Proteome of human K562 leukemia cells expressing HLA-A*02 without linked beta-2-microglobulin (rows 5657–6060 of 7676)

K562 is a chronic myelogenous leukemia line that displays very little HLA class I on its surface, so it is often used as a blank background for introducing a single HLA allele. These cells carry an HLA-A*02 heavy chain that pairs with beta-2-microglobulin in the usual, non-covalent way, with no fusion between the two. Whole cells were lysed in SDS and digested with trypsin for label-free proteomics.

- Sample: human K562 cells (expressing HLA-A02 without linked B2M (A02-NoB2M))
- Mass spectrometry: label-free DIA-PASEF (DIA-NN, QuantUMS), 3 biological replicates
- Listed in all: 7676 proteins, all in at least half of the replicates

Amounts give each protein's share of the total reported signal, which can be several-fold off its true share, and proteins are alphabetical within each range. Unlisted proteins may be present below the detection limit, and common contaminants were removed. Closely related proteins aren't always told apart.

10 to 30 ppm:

| Gene | Accession |
| --- | --- |
| ACAD10 | Q6JQN1 |
| ACBD7 | Q8N6N7 |
| ACTR5 | Q9H9F9 |
| ACVR1 | Q04771 |
| ADAT3 | Q96EY9 |
| ADPRH | P54922 |
| ADSS1 | Q8N142 |
| AFF1 | P51825 |
| AFF4 | Q9UHB7 |
| AFTPH | Q6ULP2 |
| ALKBH7 | Q9BT30 |
| AMMECR1L | Q6DCA0 |
| AMPD3 | Q01432 |
| ANAPC11 | Q9NYG5 |
| ANAPC13 | Q9BS18 |
| ANGEL2 | Q5VTE6 |
| ANK3 | Q12955 |
| AP1G2 | O75843 |
| AP4B1 | Q9Y6B7 |
| AP5S1 | Q9NUS5 |
| APBA3 | O96018 |
| APTX | Q7Z2E3 |
| ARHGAP21 | Q5T5U3 |
| ARHGEF11 | O15085 |
| ARHGEF16 | Q5VV41 |
| ARHGEF18 | Q6ZSZ5 |
| ARHGEF6 | Q15052 |
| ARL5B | Q96KC2 |
| ASB6 | Q9NWX5 |
| ATG12 | O94817 |
| ATG2A | Q2TAZ0 |
| ATP7A | Q04656 |
| ATRIP | Q8WXE1 |
| AZI2 | Q9H6S1 |
| B3GLCT | Q6Y288 |
| B3GNT2 | Q9NY97 |
| B4GALT5 | O43286 |
| BCL7A | Q4VC05 |
| BIN3 | Q9NQY0 |
| BORCS6 | Q96GS4 |
| BRPF1 | P55201 |
| C17orf75 | Q9HAS0 |
| C19orf53 | Q9UNZ5 |
| C2orf88 | Q9BSF0 |
| C6orf120 | Q7Z4R8 |
| C9orf40 | Q8IXQ3 |
| CALCOCO1 | Q9P1Z2 |
| CARS2 | Q9HA77 |
| CCDC117 | Q8IWD4 |
| CCDC186 | Q7Z3E2 |
| CCDC28B | Q9BUN5 |
| CCDC97 | Q96F63 |
| CCM2 | Q9BSQ5 |
| CCNL2 | Q96S94 |
| CDC42BPG | Q6DT37 |
| CDKN1C | P49918 |
| CENPI | Q92674 |
| CENPO | Q9BU64 |
| CEP192 | Q8TEP8 |
| CEP250 | Q9BV73 |
| CEP85L | Q5SZL2 |
| CEP97 | Q8IW35 |
| CHPF | Q8IZ52 |
| CHST11 | Q9NPF2 |
| CLASRP | Q8N2M8 |
| CLSPN | Q9HAW4 |
| CMTR2 | Q8IYT2 |
| COMMD1 | Q8N668 |
| COX16 | Q9P0S2 |
| CPAP | Q9HC77 |
| CPEB4 | Q17RY0 |
| CRTC2 | Q53ET0 |
| CRYAB | P02511 |
| CSNK1G1 | Q9HCP0 |
| CTCFL | Q8NI51 |
| CTDNEP1 | O95476 |
| CTTNBP2NL | Q9P2B4 |
| CUL7 | Q14999 |
| CWF19L2 | Q2TBE0 |
| CYB5R4 | Q7L1T6 |
| CYP4V2 | Q6ZWL3 |
| DAB2 | P98082 |
| DCP1B | Q8IZD4 |
| DDB2 | Q92466 |
| DDIT3 | P35638 |
| DENND4A | Q7Z401 |
| DENND4B | O75064 |
| DESI2 | Q9BSY9 |
| DGKE | P52429 |
| DHX34 | Q14147 |
| DNAJC30 | Q96LL9 |
| DNMT3B | Q9UBC3 |
| DOK1 | Q99704 |
| DOK2 | O60496 |
| DOP1B | Q9Y3R5 |
| DPH7 | Q9BTV6 |
| DRAM2 | Q6UX65 |
| DSG2 | Q14126 |
| DUS4L | O95620 |
| DVL2 | O14641 |
| DVL3 | Q92997 |
| E2F3 | O00716 |
| EAF1 | Q96JC9 |
| EFCAB14 | O75071 |
| EIF4EBP2 | Q13542 |
| ELAPOR2 | A8MWY0 |
| EPC2 | Q52LR7 |
| EPN2 | O95208 |
| ERCC5 | P28715 |
| ERO1B | Q86YB8 |
| ESPL1 | Q14674 |
| ETV6 | P41212 |
| EXO1 | Q9UQ84 |
| F13A1 | P00488 |
| FAM118B | Q9BPY3 |
| FAM241B | Q96D05 |
| FAM3A | P98173 |
| FBXO42 | Q6P3S6 |
| FBXO45 | P0C2W1 |
| FBXO9 | Q9UK97 |
| FBXW9 | Q5XUX1 |
| FER | P16591 |
| FGFR1OP2 | Q9NVK5 |
| FIGNL1 | Q6PIW4 |
| FKBP7 | Q9Y680 |
| FLCN | Q8NFG4 |
| FOXL2 | P58012 |
| FOXP4 | Q8IVH2 |
| FRRS1 | Q6ZNA5 |
| GABPB1 | Q06547 |
| GATAD1 | Q8WUU5 |
| GEMIN7 | Q9H840 |
| GGA3 | Q9NZ52 |
| GLB1L2 | Q8IW92 |
| GLIPR2 | Q9H4G4 |
| GLUD2 | P49448 |
| GMEB1 | Q9Y692 |
| GOLM2 | Q6P4E1 |
| GORASP1 | Q9BQQ3 |
| GPRIN1 | Q7Z2K8 |
| GRAP2 | O75791 |
| GSTT1 | P30711 |
| GXYLT1 | Q4G148 |
| HEATR6 | Q6AI08 |
| HOOK2 | Q96ED9 |
| ICAM2 | P13598 |
| IFT74 | Q96LB3 |
| IGSF8 | Q969P0 |
| IMMP2L | Q96T52 |
| IMPA2 | O14732 |
| ING1 | Q9UK53 |
| INO80 | Q9ULG1 |
| INPP1 | P49441 |
| INPP5D | Q92835 |
| INPP5K | Q9BT40 |
| INTS15 | Q96N11 |
| IQCB1 | Q15051 |
| IRAG2 | Q12912 |
| ITM2C | Q9NQX7 |
| ITPK1 | Q13572 |
| ITPR1 | Q14643 |
| IVNS1ABP | Q9Y6Y0 |
| JAK2 | O60674 |
| KAT2B | Q92831 |
| KCTD15 | Q96SI1 |
| KDM4B | O94953 |
| KDM5A | P29375 |
| KIF21B | O75037 |
| KIF3A | Q9Y496 |
| KIF3B | O15066 |
| KLHDC8B | Q8IXV7 |
| KLHL11 | Q9NVR0 |
| LAMTOR4 | Q0VGL1 |
| LCMT2 | O60294 |
| LENG1 | Q96BZ8 |
| LIN37 | Q96GY3 |
| LIN54 | Q6MZP7 |
| LMO2 | P25791 |
| LONP2 | Q86WA8 |
| LPCAT4 | Q643R3 |
| LPIN3 | Q9BQK8 |
| MACC1 | Q6ZN28 |
| MALSU1 | Q96EH3 |
| MAN2A1 | Q16706 |
| MANEA | Q5SRI9 |
| MAP2K6 | P52564 |
| MAP4K3 | Q8IVH8 |
| MBD4 | O95243 |
| MBTD1 | Q05BQ5 |
| MCRS1 | Q96EZ8 |
| MED13L | Q71F56 |
| MED19 | A0JLT2 |
| MED29 | Q9NX70 |
| MELK | Q14680 |
| MFN1 | Q8IWA4 |
| MFSD10 | Q14728 |
| MGAT2 | Q10469 |
| MICALL2 | Q8IY33 |
| MINK1 | Q8N4C8 |
| MOCOS | Q96EN8 |
| MPRIP | Q6WCQ1 |
| MRTFB | Q9ULH7 |
| MSRB2 | Q9Y3D2 |
| MTFR1 | Q15390 |
| MTMR1 | Q13613 |
| MTMR3 | Q13615 |
| MTRF1 | O75570 |
| MYBL2 | P10244 |
| MYL3 | P08590 |
| N4BP2 | Q86UW6 |
| NAA16 | Q6N069 |
| NAA30 | Q147X3 |
| NAB2 | Q15742 |
| NAF1 | Q96HR8 |
| NAGLU | P54802 |
| NAXD | Q8IW45 |
| NDOR1 | Q9UHB4 |
| NDUFV3 | P56181 |
| NEDD1 | Q8NHV4 |
| NEK3 | P51956 |
| NEU3 | Q9UQ49 |
| NF1 | P21359 |
| NFAT5 | O94916 |
| NFATC3 | Q12968 |
| NKTR | P30414 |
| NSMAF | Q92636 |
| NSRP1 | Q9H0G5 |
| NUBPL | Q8TB37 |
| NUDT22 | Q9BRQ3 |
| NUMBL | Q9Y6R0 |
| OBSL1 | O75147 |
| OGFOD2 | Q6N063 |
| OTUD5 | Q96G74 |
| OTUD7B | Q6GQQ9 |
| OVCA2 | Q8WZ82 |
| PANX1 | Q96RD7 |
| PDZD11 | Q5EBL8 |
| PFKFB3 | Q16875 |
| PGM2L1 | Q6PCE3 |
| PHF1 | O43189 |
| PHF2 | O75151 |
| PHF8 | Q9UPP1 |
| PHRF1 | Q9P1Y6 |
| PIAS1 | O75925 |
| PIAS2 | O75928 |
| PIGO | Q8TEQ8 |
| PIP5K1A | Q99755 |
| PLEKHO2 | Q8TD55 |
| PLGRKT | Q9HBL7 |
| POGK | Q9P215 |
| PPIP5K1 | Q6PFW1 |
| PPP1R12C | Q9BZL4 |
| PPP1R35 | Q8TAP8 |
| PRDM10 | Q9NQV6 |
| PRDM15 | P57071 |
| PRXL2A | Q9BRX8 |
| PTGS1 | P23219 |
| PTRH1 | Q86Y79 |
| PUSL1 | Q8N0Z8 |
| PVR | P15151 |
| PYROXD1 | Q8WU10 |
| RAB3D | O95716 |
| RAD51B | O15315 |
| RAI1 | Q7Z5J4 |
| RALGPS2 | Q86X27 |
| RASGRP2 | Q7LDG7 |
| RBM38 | Q9H0Z9 |
| RBM4B | Q9BQ04 |
| RC3H1 | Q5TC82 |
| RCBTB1 | Q8NDN9 |
| RCE1 | Q9Y256 |
| RETREG2 | Q8NC44 |
| RETSAT | Q6NUM9 |
| RFX5 | P48382 |
| RIOX1 | Q9H6W3 |
| RMI1 | Q9H9A7 |
| RNF10 | Q8N5U6 |
| RNF220 | Q5VTB9 |
| RNF7 | Q9UBF6 |
| ROMO1 | P60602 |
| RPAP2 | Q8IXW5 |
| RTL8A | Q9BWD3 |
| SCIN | Q9Y6U3 |
| SELENON | Q9NZV5 |
| SELENOT | P62341 |
| SENP2 | Q9HC62 |
| SENP5 | Q96HI0 |
| SERPINF1 | P36955 |
| SETMAR | Q53H47 |
| SFT2D2 | O95562 |
| SGO2 | Q562F6 |
| SHKBP1 | Q8TBC3 |
| SIKE1 | Q9BRV8 |
| SIX5 | Q8N196 |
| SLC10A7 | Q0GE19 |
| SLC12A7 | Q9Y666 |
| SLC20A2 | Q08357 |
| SLC25A32 | Q9H2D1 |
| SLC25A46 | Q96AG3 |
| SLC29A3 | Q9BZD2 |
| SLC30A6 | Q6NXT4 |
| SLC35E1 | Q96K37 |
| SLC38A9 | Q8NBW4 |
| SLC39A11 | Q8N1S5 |
| SLC4A7 | Q9Y6M7 |
| SLC66A3 | Q8N755 |
| SLC6A6 | P31641 |
| SLC7A6OS | Q96CW6 |
| SLC9A6 | Q92581 |
| SMDT1 | Q9H4I9 |
| SMG8 | Q8ND04 |
| SMPD2 | O60906 |
| SMTN | P53814 |
| SORBS1 | Q9BX66 |
| SP2 | Q02086 |
| SPECC1 | Q5M775 |
| SPECC1L | Q69YQ0 |
| SPG11 | Q96JI7 |
| SREK1IP1 | Q8N9Q2 |
| SRXN1 | Q9BYN0 |
| SSX1 | Q16384 |
| ST6GAL1 | P15907 |
| STAR | P49675 |
| STIM2 | Q9P246 |
| STRADA | Q7RTN6 |
| SUPT7L | O94864 |
| SYNGR1 | O43759 |
| SYNJ2BP | P57105 |
| SYNRG | Q9UMZ2 |
| SYTL1 | Q8IYJ3 |
| TADA2B | Q86TJ2 |
| TAF2 | Q6P1X5 |
| TAF3 | Q5VWG9 |
| TAF4 | O00268 |
| TAP2 | Q03519 |
| TASOR2 | Q5VWN6 |
| TBC1D14 | Q9P2M4 |
| TBC1D17 | Q9HA65 |
| TBC1D2B | Q9UPU7 |
| TBC1D7 | Q9P0N9 |
| TBL1X | O60907 |
| TCF3 | P15923 |
| TDG | Q13569 |
| TEX2 | Q8IWB9 |
| TFE3 | P19532 |
| TIGAR | Q9NQ88 |
| TM7SF3 | Q9NS93 |
| TMEM120A | Q9BXJ8 |
| TMEM167B | Q9NRX6 |
| TMEM168 | Q9H0V1 |
| TMEM177 | Q53S58 |
| TMEM181 | Q9P2C4 |
| TMEM59 | Q9BXS4 |
| TMF1 | P82094 |
| TMOD2 | Q9NZR1 |
| TNFRSF10A | O00220 |
| TNFRSF10B | O14763 |
| TNRC6B | Q9UPQ9 |
| TRAF6 | Q9Y4K3 |
| TRIM14 | Q14142 |
| TRMT10A | Q8TBZ6 |
| TRMT61B | Q9BVS5 |
| TRPM4 | Q8TD43 |
| TRUB1 | Q8WWH5 |
| TSEN54 | Q7Z6J9 |
| TSPAN3 | O60637 |
| TTF1 | Q15361 |
| TUBA3E | Q6PEY2 |
| TUBGCP5 | Q96RT8 |
| UBE2J2 | Q8N2K1 |
| UBE3B | Q7Z3V4 |
| UCK1 | Q9HA47 |
| UPRT | Q96BW1 |
| URGCP | Q8TCY9 |
| USP22 | Q9UPT9 |
| USP38 | Q8NB14 |
| USP4 | Q13107 |
| USP54 | Q70EL1 |
| UVRAG | Q9P2Y5 |
| VPS13D | Q5THJ4 |
| VPS54 | Q9P1Q0 |
| WDR45 | Q9Y484 |
| WDR7 | Q9Y4E6 |
| WIPF3 | A6NGB9 |
| WWP2 | O00308 |
| YIF1A | O95070 |
| YY1AP1 | Q9H869 |
| ZBED1 | O96006 |
| ZBTB7A | O95365 |
| ZEB2 | O60315 |
| ZFAND6 | Q6FIF0 |
| ZFYVE27 | Q5T4F4 |
| ZMYM1 | Q5SVZ6 |
| ZNF146 | Q15072 |
| ZNF217 | O75362 |
| ZNF280C | Q8ND82 |
| ZNF280D | Q6N043 |
| ZNF316 | A6NFI3 |
| ZNF579 | Q8NAF0 |
| ZNF664 | Q8N3J9 |
| ZNF691 | Q5VV52 |
| ZNF740 | Q8NDX6 |
| ZNF770 | Q6IQ21 |
| ZNRF2 | Q8NHG8 |